**Gallus gallus Uncharacterized protein (MRPS9)**

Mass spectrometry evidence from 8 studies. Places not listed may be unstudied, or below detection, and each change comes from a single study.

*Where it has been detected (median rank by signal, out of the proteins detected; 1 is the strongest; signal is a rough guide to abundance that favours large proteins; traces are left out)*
- chondrogenic micromass culture  rank 320 of 5900 (1 study)
- liver  rank 800 of 5300 (1 study)
- DT40 cells  rank 1200 of 5100 (2 studies, 970 to 1400)
- midbrain  rank 1900 of 5800 (1 study)
- bursa of Fabricius (Gallus gallus with Reticuloendotheliosis virus)  rank 2200 of 5600 (1 study)
- brain  rank 2500 of 6300 (1 study)

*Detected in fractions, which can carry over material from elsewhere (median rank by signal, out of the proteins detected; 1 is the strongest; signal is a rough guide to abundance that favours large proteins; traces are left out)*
- DT40 cells, chromatin  rank 910 of 5700 (1 study)

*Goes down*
- chondrogenic micromass cultures from chicken embryonic limb bud chondroprogenitor cells | day 15 vs day 1 of chondrogenic culture | 2.4x (n=3)
- chondrogenic micromass cultures from chicken embryonic limb bud chondroprogenitor cells | day 6 vs day 1 of chondrogenic culture | 2.9x (n=3)

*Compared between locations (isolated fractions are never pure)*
- Gallus gallus embryo cells | migrasomes (trypsin) vs cell body | 2.1x higher (n=2)